Title: Uncharacterized protein (DMD) in Equus caballus

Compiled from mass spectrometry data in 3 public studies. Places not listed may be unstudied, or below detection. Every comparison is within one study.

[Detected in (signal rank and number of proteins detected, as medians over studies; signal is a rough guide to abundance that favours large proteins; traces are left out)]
- right ventricle [#190 of 4600 (1 study)]
- left ventricle [#990 of 3600 (2 studies, 200 to 1800)]
- right atrium [#1100 of 3900 (2 studies, 180 to 1900)]
- left atrium [#1500 of 3100 (3 studies, 170 to 2000)]